Title: Coatomer subunit beta (VIT_04s0008g02320), Vitis vinifera [A5AHP0]

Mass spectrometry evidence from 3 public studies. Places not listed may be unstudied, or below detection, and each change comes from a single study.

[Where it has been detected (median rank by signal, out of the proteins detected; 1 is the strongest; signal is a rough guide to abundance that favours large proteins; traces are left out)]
- berry mesocarp — rank 190 of 1400 (1 study)
- young leaf — rank 470 of 2400 (1 study)
- young leaf (Vitis vinifera with Grapevine red blotch virus) — rank 490 of 2400 (1 study)
- berry skin — rank 350 of 1000 (1 study)
- leaf (Vitis vinifera with Grapevine red blotch virus) — rank 640 of 3000 (1 study)
- berry skin (Vitis vinifera with Vitis berlandieri with Vitis riparia) — rank 380 of 1000 (1 study)
- berry skin (Vitis vinifera with Vitis labrusca) — rank 440 of 820 (1 study)
- leaf — rank 880 of 2900 (1 study)
- leaf petiole (Vitis vinifera with Grapevine red blotch virus) — rank 1800 of 4000 (1 study)
- leaf petiole — rank 2600 of 3900 (1 study)

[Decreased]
- berry mesocarp of Niagara Rosada grapevine | veraison vs pre-veraison | 2.3× (n=3)
- berry mesocarp of Niagara Rosada grapevine | post-veraison vs pre-veraison | 3.6× (n=3)
- berry mesocarp of Niagara Rosada grapevine | post-veraison vs veraison | 1.6× (n=3)